PAB8, Polyadenylate-binding protein 8 in Arabidopsis thaliana

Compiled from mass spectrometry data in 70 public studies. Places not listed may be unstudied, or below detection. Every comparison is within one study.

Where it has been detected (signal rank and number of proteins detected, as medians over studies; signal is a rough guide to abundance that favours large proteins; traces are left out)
* embryo | #220 of 1900 (1 study)
* cultured cells | #410 of 3500 (3 studies, 250 to 570)
* seedling | #460 of 3800 (20 studies, middle half 320 to 780)
* mature pollen | #470 of 3700 (1 study)
* cell suspension culture | #540 of 4800 (1 study)
* root | #660 of 5700 (6 studies, 360 to 3000)
* shoot | #660 of 4100 (6 studies, 360 to 2200)
* whole plant | #720 of 4600 (5 studies, 280 to 1200)
* rosette | #640 of 3100 (4 studies, 350 to 1100)
* leaf | #600 of 2300 (16 studies, middle half 460 to 790)
* seed | #490 of 1400 (3 studies, 340 to 820)
* leaf epidermis (Arabidopsis thaliana with Fusarium graminearum) | #960 of 3600 (1 study)
* leaf epidermis | #1000 of 3700 (1 study)
* seedling (Arabidopsis thaliana with Actinacidiphila bryophytorum) | #980 of 2400 (1 study)
* seedling (Arabidopsis thaliana with Actinacidiphila cocklensis) | #1000 of 2400 (1 study)
* dry seed | #1400 of 2800 (1 study)

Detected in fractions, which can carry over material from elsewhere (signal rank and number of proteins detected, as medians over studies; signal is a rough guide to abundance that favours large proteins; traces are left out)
* cell suspension culture, soluble fraction | #460 of 6000 (1 study)
* chloroplasts | #560 of 3700 (1 study)
* cotyledon, soluble fraction | #410 of 1800 (1 study)
* hypocotyl, cytosol | #410 of 1700 (1 study)
* root, plasma membrane | #700 of 4800 (1 study)
* leaf, membranes | #760 of 2600 (1 study)
* seed, polysomes | #1200 of 5300 (1 study)
* seed, monosomes | #1500 of 6300 (1 study)

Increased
* phosphate vs phosphate-starved, in Arabidopsis thaliana suspension cell cultures: 1.6× (n=4)

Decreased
* carbon starvation vs control with carbon, in Arabidopsis thaliana Col-0 plants: 1.7× (n=4)
* carbon starvation vs control with carbon, in atg7 knockout, in Arabidopsis thaliana plants: 1.6× (n=4)
* carbon starvation vs control with carbon, in atg8 nine-gene mutant, in Arabidopsis thaliana plants: 1.7× (n=4)

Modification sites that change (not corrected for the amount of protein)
* K318 ubiquitination (K-ε-GG) (Q9FXA2): dexamethasone (10 µM, 6 h, VND7 induction) vs mock, in VND7-VP16-GR line, in 10-day-old Arabidopsis thaliana seedlings: 1.9× lower (n=4)